== Proteome changes in human A549-ACE2 cells 24 hours after SARS-CoV-2 infection (rows 1–184 of 369) ==

ACE2-expressing A549 lung adenocarcinoma cells were infected with SARS-CoV-2 or mock-infected, and whole-cell lysates were collected after 24 hours. Host and viral proteins were quantified together by isobaric tagging to compare infected with uninfected cells.

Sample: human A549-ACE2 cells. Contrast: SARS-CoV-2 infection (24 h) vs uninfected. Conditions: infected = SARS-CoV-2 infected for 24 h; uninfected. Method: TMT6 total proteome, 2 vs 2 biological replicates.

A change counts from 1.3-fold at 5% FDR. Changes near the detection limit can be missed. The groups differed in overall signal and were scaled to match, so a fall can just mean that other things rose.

Of 6317 proteins compared, 69 were higher and 300 lower in “infected” than in “uninfected”.

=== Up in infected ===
Membrane protein (M) from Severe acute respiratory syndrome coronavirus 2: 56-fold, 2/2 agree; Nucleoprotein (N) from Severe acute respiratory syndrome coronavirus 2: 32-fold, 2/2 agree; Spike glycoprotein (S) from Severe acute respiratory syndrome coronavirus 2: 25-fold, 2/2 agree; ORF7a protein (7a) from Severe acute respiratory syndrome coronavirus 2: 22-fold, 2/2 agree; ORF3a protein (3a) from Severe acute respiratory syndrome coronavirus 2: 16-fold, 2/2 agree; Replicase polyprotein 1a (P0DTC1) from Severe acute respiratory syndrome coronavirus 2: 14-fold, 2/2 agree; Replicase polyprotein 1ab (rep) from Severe acute respiratory syndrome coronavirus 2: 11-fold, 2/2 agree; ORF9b protein (9b) from Severe acute respiratory syndrome coronavirus 2: 9.3-fold, 2/2 agree; Low-density lipoprotein receptor-related protein 5 (LRP5): 2.7-fold, 2/2 agree; Transcription factor RelB (RELB): 1.8-fold, 2/2 agree; RNA ligase 1 (RLIG1): 1.7-fold, 2/2 agree; Tumor necrosis factor alpha-induced protein 2 (TNFAIP2): 1.7-fold, 2/2 agree; Myosin-9 (MYH9): 1.7-fold, 2/2 agree; Superoxide dismutase [Mn], mitochondrial (SOD2): 1.6-fold, 2/2 agree; Zyxin (ZYX): 1.6-fold, 2/2 agree; Protein S100-P (S100P): 1.6-fold, 2/2 agree; Argininosuccinate synthase (ASS1): 1.6-fold, 2/2 agree; Nuclear factor NF-kappa-B p100 subunit (NFKB2): 1.5-fold, 2/2 agree; PALM2-AKAP2 fusion protein (PALM2AKAP2): 1.5-fold, 2/2 agree; Cytospin-A (SPECC1L): 1.5-fold, 2/2 agree; Guanylate-binding protein 2 (GBP2): 1.5-fold, 2/2 agree; Serine/arginine-rich splicing factor 9 (SRSF9): 1.5-fold, 2/2 agree; Lipoma-preferred partner (LPP): 1.5-fold, 2/2 agree; Carbonyl reductase [NADPH] 3 (CBR3): 1.4-fold, 2/2 agree; Ubiquitin thioesterase OTU1 (YOD1): 1.4-fold, 2/2 agree; Uracil phosphoribosyltransferase homolog (UPRT): 1.4-fold, 2/2 agree; Protein S100-A6 (S100A6): 1.4-fold, 2/2 agree; Myosin light polypeptide 6 (MYL6): 1.4-fold, 2/2 agree.
SH2 domain-containing protein 3A (SH2D3A): 1.4-fold, 2/2 agree; Serpin B8 (SERPINB8): 1.4-fold, 2/2 agree; Prothymosin alpha (PTMA): 1.4-fold, 2/2 agree; LIM domain-containing protein 1 (LIMD1): 1.4-fold, 2/2 agree; RelA-associated inhibitor (PPP1R13L): 1.4-fold, 2/2 agree; Carbonic anhydrase 13 (CA13): 1.4-fold, 2/2 agree; Proteasome subunit beta type-10 (PSMB10): 1.4-fold, 2/2 agree; Leucine-rich repeat flightless-interacting protein 2 (LRRFIP2): 1.4-fold, 2/2 agree; Receptor-interacting serine/threonine-protein kinase 2 (RIPK2): 1.4-fold, 2/2 agree; Nicotinamide phosphoribosyltransferase (NAMPT): 1.4-fold, 2/2 agree; Rho-related GTP-binding protein RhoB (RHOB): 1.4-fold, 2/2 agree; F-box/LRR-repeat protein 18 (FBXL18): 1.4-fold, 2/2 agree; Son of sevenless homolog 2 (SOS2): 1.4-fold, 2/2 agree; Glucosamine-6-phosphate deaminase 1 (GNPDA1): 1.4-fold, 2/2 agree; LIM and SH3 domain protein 1 (LASP1): 1.4-fold, 2/2 agree; Spindle assembly abnormal protein 6 homolog (SASS6): 1.4-fold, 2/2 agree; Protein FAM83G (FAM83G): 1.4-fold, 2/2 agree; Myosin light chain 6B (MYL6B): 1.4-fold, 2/2 agree; Protein-glutamine gamma-glutamyltransferase 2 (TGM2): 1.3-fold, 2/2 agree; Myosin-14 (MYH14): 1.3-fold, 2/2 agree; PPP1R18 (PPP1R18): 1.3-fold, 2/2 agree; Nicotinamide N-methyltransferase (NNMT): 1.3-fold, 2/2 agree; Surfeit locus protein 6 (SURF6): 1.3-fold, 2/2 agree; Gelsolin (GSN): 1.3-fold, 2/2 agree; tRNA wybutosine-synthesizing protein 3 homolog (TYW3): 1.3-fold, 2/2 agree; Protein kintoun (DNAAF2): 1.3-fold, 2/2 agree; Protein Shroom1 (SHROOM1): 1.3-fold, 2/2 agree; HECT-type E3 ubiquitin transferase (HECW2): 1.3-fold, 2/2 agree.
General transcription factor IIH subunit 4 (GTF2H4): 1.3-fold, 2/2 agree; Signal transducing adapter molecule 1 (STAM): 1.3-fold, 2/2 agree; Ubiquitin-associated protein 2 (UBAP2): 1.3-fold, 2/2 agree; Specifically androgen-regulated gene protein (SARG): 1.3-fold, 2/2 agree; PDZ and LIM domain protein 1 (PDLIM1): 1.3-fold, 2/2 agree; Actin remodeling regulator NHS (NHS): 1.3-fold, 2/2 agree; Proteasome subunit beta type-9 (PSMB9): 1.3-fold, 2/2 agree; Protein CDV3 homolog (CDV3): 1.3-fold, 2/2 agree; Small acidic protein (C11orf58): 1.3-fold, 2/2 agree; Dual specificity mitogen-activated protein kinase kinase 3 (MAP2K3): 1.3-fold, 2/2 agree; CBP80/20-dependent translation initiation factor (CTIF): 1.3-fold, 2/2 agree; Parathymosin (PTMS): 1.3-fold, 2/2 agree; Spindlin interactor and repressor of chromatin-binding protein (SPINDOC): 1.3-fold, 2/2 agree.

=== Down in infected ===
Insulin-like growth factor-binding protein 3 (IGFBP3): 3.8-fold, 2/2 agree; Pappalysin-1 (PAPPA): 2.8-fold, 2/2 agree; Programmed cell death protein 4 (PDCD4): 2.5-fold, 2/2 agree; Amyloid beta precursor like protein 2 (APLP2): 2.5-fold, 2/2 agree; Neurotensin/neuromedin N (NTS): 2.4-fold, 2/2 agree; PCDH9 protein (PCDH9): 2.3-fold, 2/2 agree; Receptor protein-tyrosine kinase (AXL): 2.2-fold, 2/2 agree; Clusterin (CLU): 2.2-fold, 2/2 agree; Neuronal cell adhesion molecule (NRCAM): 2.1-fold, 2/2 agree; Histone H3 (H3-3B): 2.1-fold, 2/2 agree; PCNA-associated factor (PCLAF): 2.1-fold, 2/2 agree; Acyl-CoA 6-desaturase (FADS2): 2.1-fold, 2/2 agree; Prosaposin (PSAP): 2.1-fold, 2/2 agree; Stearoyl-CoA desaturase (SCD): 2.1-fold, 2/2 agree; 1,25-dihydroxyvitamin D(3) 24-hydroxylase, mitochondrial (CYP24A1): 2.1-fold, 2/2 agree; ETS-related transcription factor Elf-3 (ELF3): 2.1-fold, 2/2 agree; Syndecan-1 (SDC1): 2-fold, 2/2 agree; Lysosomal acid lipase/cholesteryl ester hydrolase (LIPA): 2-fold, 2/2 agree; [Histone H3]-trimethyl-L-lysine(4) demethylase (KDM5B): 2-fold, 2/2 agree; Calsyntenin-1 (CLSTN1): 2-fold, 2/2 agree.
Cytochrome b-245 light chain (CYBA): 2-fold, 2/2 agree; Prostate tumor-overexpressed gene 1 protein (PTOV1): 2-fold, 2/2 agree; MORF4 family-associated protein 1 (MRFAP1): 2-fold, 2/2 agree; Transforming growth factor-beta-induced protein ig-h3 (TGFBI): 2-fold, 2/2 agree; Collagen alpha-1(XVIII) chain (COL18A1): 1.9-fold, 2/2 agree; Leucine-rich repeat-containing G-protein coupled receptor 4 (LGR4): 1.9-fold, 2/2 agree; Osteopontin (SPP1): 1.9-fold, 2/2 agree; Store-operated calcium entry-associated regulatory factor (SARAF): 1.9-fold, 2/2 agree; MORC family CW-type zinc finger protein 4 (MORC4): 1.9-fold, 2/2 agree; Adenine nucleotide translocase lysine N-methyltransferase (ANTKMT): 1.9-fold, 2/2 agree; Versican core protein (VCAN): 1.9-fold, 2/2 agree; Amyloid-like protein 1 (APLP1): 1.9-fold, 2/2 agree; Alpha-ketoglutarate-dependent dioxygenase alkB homolog 7, mitochondrial (ALKBH7): 1.9-fold, 2/2 agree; Hematopoietically-expressed homeobox protein HHEX (HHEX): 1.9-fold, 2/2 agree; Small EDRK-rich factor 2 (SERF2): 1.9-fold, 2/2 agree; E3 ubiquitin-protein ligase RLIM (RLIM): 1.9-fold, 2/2 agree; G1/S-specific cyclin-D3 (CCND3): 1.9-fold, 2/2 agree; Angiotensin-converting enzyme 2 (ACE2): 1.9-fold, 2/2 agree; Cell division cycle-associated 7-like protein (CDCA7L): 1.9-fold, 2/2 agree; Amyloid-beta precursor protein (APP): 1.8-fold, 2/2 agree.
Mortality factor 4-like protein 2 (MORF4L2): 1.8-fold, 2/2 agree; Atrial natriuretic peptide receptor 3 (NPR3): 1.8-fold, 2/2 agree; Melanoma-associated antigen D1 (MAGED1): 1.8-fold, 2/2 agree; Doublecortin domain-containing protein 2 (DCDC2): 1.8-fold, 2/2 agree; Hepatocyte nuclear factor 4-alpha (HNF4A): 1.8-fold, 2/2 agree; 15-hydroxyprostaglandin dehydrogenase [NAD(+)] (HPGD): 1.8-fold, 2/2 agree; Unconventional myosin-XIX (MYO19): 1.8-fold, 2/2 agree; Extracellular matrix organizing protein FRAS1 (FRAS1): 1.8-fold, 2/2 agree; Receptor-type tyrosine-protein phosphatase F (PTPRF): 1.8-fold, 2/2 agree; Leucine-rich repeat-containing protein 58 (LRRC58): 1.8-fold, 2/2 agree; SIN3-HDAC complex-associated factor (SINHCAF): 1.8-fold, 2/2 agree; Mortality factor 4-like protein 1 (MORF4L1): 1.8-fold, 2/2 agree; Squalene monooxygenase (SQLE): 1.8-fold, 2/2 agree; S-adenosylmethionine decarboxylase proenzyme (AMD1): 1.7-fold, 2/2 agree; Protein-L-isoaspartate O-methyltransferase domain-containing protein 1 (PCMTD1): 1.7-fold, 2/2 agree; Nuclear receptor-interacting protein 1 (NRIP1): 1.7-fold, 2/2 agree; ATPase H(+)-transporting lysosomal accessory protein 2 (ATP6AP2): 1.7-fold, 2/2 agree; Lon protease homolog 2, peroxisomal (LONP2): 1.7-fold, 2/2 agree; Lanosterol 14-alpha demethylase (CYP51A1): 1.7-fold, 2/2 agree; Growth hormone-inducible transmembrane protein (GHITM): 1.7-fold, 2/2 agree.
Myeloid leukemia factor 2 (MLF2): 1.7-fold, 2/2 agree; Ubiquitin carboxyl-terminal hydrolase 1 (USP1): 1.7-fold, 2/2 agree; 5'-3' exonuclease PLD3 (PLD3): 1.7-fold, 2/2 agree; Kunitz-type protease inhibitor 2 (SPINT2): 1.7-fold, 2/2 agree; Putative phospholipase B-like 2 (PLBD2): 1.7-fold, 2/2 agree; Retrotransposon Gag-like protein 8C (RTL8C): 1.7-fold, 2/2 agree; Squalene synthase (FDFT1): 1.7-fold, 2/2 agree; Contactin-associated protein-like 3 (CNTNAP3): 1.7-fold, 2/2 agree; Galectin-3-binding protein (LGALS3BP): 1.7-fold, 2/2 agree; SLC35A4 upstream open reading frame protein (SLC35A4): 1.7-fold, 2/2 agree; Enhancer of filamentation 1 (NEDD9): 1.6-fold, 2/2 agree; Basement membrane-specific heparan sulfate proteoglycan core protein (HSPG2): 1.6-fold, 2/2 agree; Innate immunity activator protein (INAVA): 1.6-fold, 2/2 agree; Dual-specificity protein kinase CLK2 (CLK2): 1.6-fold, 2/2 agree; Protein OS-9 (OS9): 1.6-fold, 2/2 agree; SH3KBP1 binding protein 1, isoform CRA_c (SHKBP1): 1.6-fold, 2/2 agree; RNA-binding motif protein 21 (TUT1): 1.6-fold, 2/2 agree; Kinesin-like protein KIF20A (KIF20A): 1.6-fold, 2/2 agree; Collagen alpha-2(V) chain (COL5A2): 1.6-fold, 2/2 agree; Synemin (SYNM): 1.6-fold, 2/2 agree.
Sodium/potassium-transporting ATPase subunit gamma (FXYD2): 1.6-fold, 2/2 agree; Prolyl 3-hydroxylase 2 (P3H2): 1.6-fold, 2/2 agree; Creatine kinase B-type (CKB): 1.6-fold, 2/2 agree; Ubiquitin-conjugating enzyme E2 T (UBE2T): 1.6-fold, 2/2 agree; Legumain (LGMN): 1.6-fold, 2/2 agree; Box C/D snoRNA protein 1 (ZNHIT6): 1.6-fold, 2/2 agree; Prolyl 4-hydroxylase subunit alpha-2 (P4HA2): 1.6-fold, 2/2 agree; HMG box transcription factor BBX (BBX): 1.6-fold, 2/2 agree; F-box only protein 28 (FBXO28): 1.6-fold, 2/2 agree; Apoptosis-associated speck-like protein containing a CARD (PYCARD): 1.6-fold, 2/2 agree; Replication termination factor 2 (RTF2): 1.6-fold, 2/2 agree; E3 ubiquitin-protein ligase RNF10 (RNF10): 1.6-fold, 2/2 agree; SWI/SNF-related matrix-associated actin-dependent regulator of chromatin subfamily E member 1-related (HMG20B): 1.6-fold, 2/2 agree; DNA polymerase kappa (POLK): 1.6-fold, 2/2 agree; Protection of telomeres protein 1 (POT1): 1.6-fold, 2/2 agree; Myelin regulatory factor (MYRF): 1.6-fold, 2/2 agree; Acyl-CoA (8-3)-desaturase (FADS1): 1.6-fold, 2/2 agree; Exostosin-2 (EXT2): 1.6-fold, 2/2 agree; Protein ECT2 (ECT2): 1.5-fold, 2/2 agree; Ubiquitin carboxyl-terminal hydrolase (USP11): 1.5-fold, 2/2 agree.
Ubiquitin carboxyl-terminal hydrolase 22 (USP22): 1.5-fold, 2/2 agree; Protein tweety homolog 3 (TTYH3): 1.5-fold, 2/2 agree; Amphoterin-induced protein 2 (AMIGO2): 1.5-fold, 2/2 agree; N-acetyltransferase ESCO2 (ESCO2): 1.5-fold, 2/2 agree; Laminin subunit gamma-1 (LAMC1): 1.5-fold, 2/2 agree; Lysine-specific demethylase 5C (KDM5C): 1.5-fold, 2/2 agree; Gametogenetin-binding protein 2 (GGNBP2): 1.5-fold, 2/2 agree; Testis-specific Y-encoded-like protein 1 (TSPYL1): 1.5-fold, 2/2 agree; Semaphorin-4B (SEMA4B): 1.5-fold, 2/2 agree; Hepatocyte growth factor receptor (MET): 1.5-fold, 2/2 agree; E3 SUMO-protein ligase PIAS1 (PIAS1): 1.5-fold, 2/2 agree; Centromere protein F (CENPF): 1.5-fold, 2/2 agree; Protein-tyrosine-phosphatase (CDC25B): 1.5-fold, 2/2 agree; Zinc transporter ZIP1 (SLC39A1): 1.5-fold, 2/2 agree; Telomeric repeat-binding factor 1 (TERF1): 1.5-fold, 2/2 agree.

Viral structural and accessory proteins (M, N, S, ORF7a, ORF3a, ORF9b) and the replicase polyproteins dominate the increases. Among host proteins, NF-kappa-B pathway components and targets (RELB, NFKB2, TNFAIP2, RIPK2) and GBP2 rise, suggesting an inflammatory response. Many secreted or membrane proteins fall, including IGFBP3, PAPPA, clusterin, osteopontin, TGFBI and prosaposin, in line with the known suppression of host secretory protein production during coronavirus infection.